A8K4W5, cDNA FLJ76813, highly similar to Homo sapiens acetyl-Coenzyme A acetyltransferase 2 (acetoacetyl Coenzyme A thiolase), mRNA in Homo sapiens

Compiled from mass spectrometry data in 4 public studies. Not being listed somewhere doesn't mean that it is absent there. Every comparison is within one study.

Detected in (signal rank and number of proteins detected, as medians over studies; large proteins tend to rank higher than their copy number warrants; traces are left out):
- gingival fibroblasts (Homo sapiens with Human alphaherpesvirus 1); no. 880 of 5200 (1 study)
- hTERT-BJ-5ta fibroblasts; no. 1000 of 2300 (1 study)
- coronary artery smooth muscle cells; no. 1400 of 4000 (1 study)

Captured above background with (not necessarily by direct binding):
- streptavidin pull-downs of cell-surface proximity-labelled human MEL562 melanoma cells; TLR7 probe vs IgG control: quantified only in TLR7 probe (n=3)